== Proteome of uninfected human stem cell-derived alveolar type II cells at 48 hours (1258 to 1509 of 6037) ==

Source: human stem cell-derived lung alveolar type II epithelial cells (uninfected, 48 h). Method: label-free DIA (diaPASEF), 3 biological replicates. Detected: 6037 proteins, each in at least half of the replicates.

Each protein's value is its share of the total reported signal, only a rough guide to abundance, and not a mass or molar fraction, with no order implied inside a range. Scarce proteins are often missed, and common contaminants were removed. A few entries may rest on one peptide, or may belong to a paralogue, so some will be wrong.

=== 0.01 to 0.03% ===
ABHD12, Lysophosphatidylserine lipase ABHD12
ACAD8, Isobutyryl-CoA dehydrogenase, mitochondrial
ACAT2, Acetyl-CoA acetyltransferase, cytosolic
ACSL4, Long-chain-fatty-acid--CoA ligase 4
ADAR, Double-stranded RNA-specific adenosine deaminase
ADSS2, Adenylosuccinate synthetase isozyme 2
AHCYL2, Adenosylhomocysteinase 3
AIMP2, Aminoacyl tRNA synthase complex-interacting multifunctional protein 2
ANP32A, Acidic leucine-rich nuclear phosphoprotein 32 family member A
API5, Apoptosis inhibitor 5
APOE, Apolipoprotein E
BCKDHB, 2-oxoisovalerate dehydrogenase subunit beta, mitochondrial
BLVRB, Flavin reductase (NADPH)
BPHL, Serine hydrolase BPHL
CADM1, Cell adhesion molecule 1
CALD1, Caldesmon
CARHSP1, Calcium-regulated heat-stable protein 1
CCDC6, Coiled-coil domain-containing protein 6
CGN, Cingulin
CHD5, Chromodomain-helicase-DNA-binding protein 5
CMC2, COX assembly mitochondrial protein 2 homolog
CNBP, CCHC-type zinc finger nucleic acid binding protein
COG4, Conserved oligomeric Golgi complex subunit 4
COPS4, COP9 signalosome complex subunit 4
COQ3, Ubiquinone biosynthesis O-methyltransferase, mitochondrial
COX17, Cytochrome c oxidase copper chaperone
CYP1B1, Cytochrome P450 1B1
DCAF1, DDB1- and CUL4-associated factor 1
DDX18, ATP-dependent RNA helicase DDX18
DNAJC11, DnaJ homolog subfamily C member 11
DYNC1I2, Cytoplasmic dynein 1 intermediate chain 2
EEF1B2, Elongation factor 1-beta
EHD4, EH domain-containing protein 4
EIF3A, Eukaryotic translation initiation factor 3 subunit A
EIF3D, Eukaryotic translation initiation factor 3 subunit D
EIF3I, Eukaryotic translation initiation factor 3 subunit I
ENY2, Transcription and mRNA export factor ENY2
EPB41L3, Band 4.1-like protein 3
EPRS1, Bifunctional glutamate/proline--tRNA ligase
ERGIC3, Endoplasmic reticulum-Golgi intermediate compartment protein 3
ETFDH, Electron transfer flavoprotein-ubiquinone oxidoreductase, mitochondrial
FAM3C, Protein FAM3C
FDFT1, Squalene synthase
FDPS, Farnesyl pyrophosphate synthase
FDX1, Adrenodoxin, mitochondrial
FIS1, Mitochondrial fission 1 protein
FUCA1, Tissue alpha-L-fucosidase
GFUS, GDP-L-fucose synthase
GNAQ, Guanine nucleotide-binding protein G(q) subunit alpha
GNG12, Guanine nucleotide-binding protein G(I)/G(S)/G(O) subunit gamma-12
GSR, Glutathione reductase, mitochondrial
GSTT2/GSTT2B, Glutathione S-transferase theta-2
GTF2I, General transcription factor II-I
HDGF, Hepatoma-derived growth factor
HDHD5, Haloacid dehalogenase-like hydrolase domain-containing 5
HMOX2, Heme oxygenase 2
IGF2BP1, Insulin-like growth factor 2 mRNA-binding protein 1
ISOC1, Isochorismatase domain-containing protein 1
ISOC2, Isochorismatase domain-containing protein 2
JPT1, Jupiter microtubule associated homolog 1
JUP, Junction plakoglobin
LIN7A, Protein lin-7 homolog A
LRCH4, Leucine-rich repeat and calponin homology domain-containing protein 4
LUC7L2, Putative RNA-binding protein Luc7-like 2
MAGOH/MAGOHB, Protein mago nashi homolog
MAN1A2, Mannosyl-oligosaccharide 1,2-alpha-mannosidase IB
MESD, LRP chaperone MESD
MRPL1, Large ribosomal subunit protein uL1m
MRPL13, Large ribosomal subunit protein uL13m
MRPL16, Large ribosomal subunit protein uL16m
MRPL38, Large ribosomal subunit protein mL38
MRPL4, Large ribosomal subunit protein uL4m
MRPL50, Large ribosomal subunit protein mL50
MRPS5, Small ribosomal subunit protein uS5m
MTHFD2, Bifunctional methylenetetrahydrofolate dehydrogenase/cyclohydrolase, mitochondrial
MYEF2, Myelin expression factor 2
NARS1, Asparagine--tRNA ligase, cytoplasmic
NAXD, ATP-dependent (S)-NAD(P)H-hydrate dehydratase
NCAM1, Neural cell adhesion molecule 1
NDUFB6, NADH dehydrogenase [ubiquinone] 1 beta subcomplex subunit 6
NDUFC2, NADH dehydrogenase [ubiquinone] 1 subunit C2
NDUFS5, NADH dehydrogenase [ubiquinone] iron-sulfur protein 5
NHERF1, Na(+)/H(+) exchange regulatory cofactor NHE-RF1
NIT1, Deaminated glutathione amidase
NKIRAS2, NF-kappa-B inhibitor-interacting Ras-like protein 2
NSUN4, 5-cytosine rRNA methyltransferase NSUN4
NUDC, Nuclear migration protein nudC
NUP98, Nuclear pore complex protein Nup98-Nup96
OPA1, Dynamin-like GTPase OPA1, mitochondrial
OSTF1, Osteoclast-stimulating factor 1
PABPC4, Polyadenylate-binding protein 4
PCK2, Phosphoenolpyruvate carboxykinase [GTP], mitochondrial
PCMT1, Protein-L-isoaspartate(D-aspartate) O-methyltransferase
PI4K2A, Phosphatidylinositol 4-kinase type 2-alpha
PITPNB, Phosphatidylinositol transfer protein beta isoform
PNN, Pinin
PPM1G, Protein phosphatase 1G
PRKAR2A, cAMP-dependent protein kinase type II-alpha regulatory subunit
PRODH, Proline dehydrogenase 1, mitochondrial
PRPF8, Pre-mRNA-processing-splicing factor 8
PSMB1, Proteasome subunit beta type-1
PSMB3, Proteasome subunit beta type-3
PSMD3, 26S proteasome non-ATPase regulatory subunit 3
RAB33B, Ras-related protein Rab-33B
RAB3GAP2, Rab3 GTPase-activating protein non-catalytic subunit
RAE1, mRNA export factor RAE1
RASL11A, Ras-like protein family member 11A
RBFOX2, RNA binding protein fox-1 homolog 2
RIDA, 2-iminobutanoate/2-iminopropanoate deaminase
RPL18A, Large ribosomal subunit protein eL20
RPS26, Small ribosomal subunit protein eS26
RRP1, Ribosomal RNA processing protein 1 homolog A
SAR1B, Small COPII coat GTPase SAR1B
SCIN, Scinderin
SCPEP1, Retinoid-inducible serine carboxypeptidase
SEPTIN7, Septin-7
SF3A3, Splicing factor 3A subunit 3
SF3B5, Splicing factor 3B subunit 5
SH3GLB2, Endophilin-B2
SLC12A2, Solute carrier family 12 member 2
SLC27A4, Long-chain fatty acid transport protein 4
SLFN12, Ribonuclease SLFN12
SMARCC1, SWI/SNF complex subunit SMARCC1
SNRNP40, U5 small nuclear ribonucleoprotein 40 kDa protein
SNRNP70, U1 small nuclear ribonucleoprotein 70 kDa
SNW1, SNW domain-containing protein 1
SRSF2, Serine/arginine-rich splicing factor 2
SRSF5, Serine/arginine-rich splicing factor 5
SSRP1, FACT complex subunit SSRP1
STAT1, Signal transducer and activator of transcription 1-alpha/beta
STUB1, E3 ubiquitin-protein ligase CHIP
SUB1, Activated RNA polymerase II transcriptional coactivator p15
SUPV3L1, ATP-dependent RNA helicase SUPV3L1, mitochondrial
TARS2, Threonine--tRNA ligase, mitochondrial
THNSL1, Threonine synthase-like 1
TIMM13, Mitochondrial import inner membrane translocase subunit Tim13
TJP2, Tight junction protein 2
TMED10, Transmembrane emp24 domain-containing protein 10
TMED2, Transmembrane emp24 domain-containing protein 2
TMEM109, Voltage-gated monoatomic cation channel TMEM109
TMEM30A, Cell cycle control protein 50A
TMUB1, Transmembrane and ubiquitin-like domain-containing protein 1
TMX3, Protein disulfide-isomerase TMX3
TOMM22, Mitochondrial import receptor subunit TOM22 homolog
TXNL1, Thioredoxin-like protein 1
TXNRD1, Thioredoxin reductase 1, cytoplasmic
UBAP2L, Ubiquitin-associated protein 2-like
UBE2D3, Ubiquitin-conjugating enzyme E2 D3
UBE2V2, Ubiquitin-conjugating enzyme E2 variant 2
UGP2, UTP--glucose-1-phosphate uridylyltransferase
VASP, Vasodilator-stimulated phosphoprotein
VPS16, Vacuolar protein sorting-associated protein 16 homolog
VPS4B, Vacuolar protein sorting-associated protein 4B
WARS2, Tryptophan--tRNA ligase, mitochondrial
WDR83OS, PAT complex subunit Asterix
XRN2, 5'-3' exoribonuclease 2
ZNF451, E3 SUMO-protein ligase ZNF451

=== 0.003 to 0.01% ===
ACP2, Lysosomal acid phosphatase
ACP3, Prostatic acid phosphatase
ACSF3, Malonate--CoA ligase ACSF3, mitochondrial
ADPRS, ADP-ribosylhydrolase ARH3
ARL8A, ADP-ribosylation factor-like protein 8A
ARPC2, Actin-related protein 2/3 complex subunit 2
ARR3, Arrestin-C
ATP5MF, ATP synthase F(0) complex subunit f, mitochondrial
ATP6V1C1, V-type proton ATPase subunit C 1
BCAT2, Branched-chain-amino-acid aminotransferase, mitochondrial
BOP1, Ribosome biogenesis protein BOP1
CHCHD6, MICOS complex subunit MIC25
CMPK1, UMP-CMP kinase
CNP, 2',3'-cyclic-nucleotide 3'-phosphodiesterase
COPB2, Coatomer subunit beta'
CORO1C, Coronin-1C
CST3, Cystatin-C
CYP2S1, Cytochrome P450 2S1
DCXR, L-xylulose reductase
DDB1, DNA damage-binding protein 1
DDX27, Probable ATP-dependent RNA helicase DDX27
DLG1, Disks large homolog 1
DNAJC10, DnaJ homolog subfamily C member 10
DYNC1LI2, Cytoplasmic dynein 1 light intermediate chain 2
EDIL3, EGF-like repeat and discoidin I-like domain-containing protein 3
EEA1, Early endosome antigen 1
EIF4H, Eukaryotic translation initiation factor 4H
EMC4, ER membrane protein complex subunit 4
FLOT1, Flotillin-1
FOXRED1, FAD-dependent oxidoreductase domain-containing protein 1
GARS1, Glycine--tRNA ligase
GMPPB, Mannose-1-phosphate guanylyltransferase catalytic subunit beta
GNAI3, Guanine nucleotide-binding protein G(i) subunit alpha-3
GOLGA7, Golgin subfamily A member 7
GPX8, Probable glutathione peroxidase 8
GRPEL1, GrpE protein homolog 1, mitochondrial
GUK1, Guanylate kinase
HDAC2, Histone deacetylase 2
HDHD3, Haloacid dehalogenase-like hydrolase domain-containing protein 3
HINT3, Adenosine 5'-monophosphoramidase HINT3
HRAS, GTPase HRas
IMP3, U3 small nucleolar ribonucleoprotein protein IMP3
LSM7, U6 snRNA-associated Sm-like protein LSm7
MAT2B, Methionine adenosyltransferase 2 subunit beta
METAP1, Methionine aminopeptidase 1
MRPL49, Large ribosomal subunit protein mL49
MTA1, Metastasis-associated protein MTA1
MTHFD1L, Monofunctional C1-tetrahydrofolate synthase, mitochondrial
MYO6, Unconventional myosin-VI
NDUFB7, NADH dehydrogenase [ubiquinone] 1 beta subcomplex subunit 7
NDUFB9, NADH dehydrogenase [ubiquinone] 1 beta subcomplex subunit 9
NFS1, Cysteine desulfurase
NFU1, NFU1 iron-sulfur cluster scaffold homolog, mitochondrial
NOLC1, Nucleolar and coiled-body phosphoprotein 1
NPLOC4, Nuclear protein localization protein 4 homolog
NSDHL, Sterol-4-alpha-carboxylate 3-dehydrogenase, decarboxylating
NUDT9, ADP-ribose pyrophosphatase, mitochondrial
OSBP, Oxysterol-binding protein 1
P4HTM, Transmembrane prolyl 4-hydroxylase
PACSIN2, Protein kinase C and casein kinase substrate in neurons protein 2
PCCA, Propionyl-CoA carboxylase alpha chain, mitochondrial
PCNP, PEST proteolytic signal-containing nuclear protein
PDXDC1, Pyridoxal-dependent decarboxylase domain-containing protein 1
PEX11B, Peroxisomal membrane protein 11B
PLA2G15, Lysosomal phospholipase A and acyltransferase
PLPBP, Pyridoxal phosphate homeostasis protein
PRKAA1, 5'-AMP-activated protein kinase catalytic subunit alpha-1
PSMA4, Proteasome subunit alpha type-4
PSMB7, Proteasome subunit beta type-7
PSMC5, 26S proteasome regulatory subunit 8
PYGB, Glycogen phosphorylase, brain form
QSOX1, Sulfhydryl oxidase 1
RAB13, Ras-related protein Rab-13
REEP5, Receptor expression-enhancing protein 5
RPL36AL, Ribosomal protein eL42-like
SEC13, Protein SEC13 homolog
SEPTIN2, Septin-2
SF3A2, Splicing factor 3A subunit 2
SH3GLB1, Endophilin-B1
SLK, STE20-like serine/threonine-protein kinase
SMARCA5, SWI/SNF-related matrix-associated actin-dependent regulator of chromatin subfamily A member 5
SNX2, Sorting nexin-2
SNX6, Sorting nexin-6
SON, Protein SON
SPATS2L, SPATS2-like protein
SRP68, Signal recognition particle subunit SRP68
SSR3, Translocon-associated protein subunit gamma
TIMM9, Mitochondrial import inner membrane translocase subunit Tim9
TM9SF1, Transmembrane 9 superfamily member 1
TMEM126B, Complex I assembly factor TMEM126B, mitochondrial
TRIM11, E3 ubiquitin-protein ligase TRIM11
TSPAN1, Tetraspanin-1
TTYH3, Protein tweety homolog 3
UQCC2, Ubiquinol-cytochrome c reductase complex assembly factor 2
YWHAH, 14-3-3 protein eta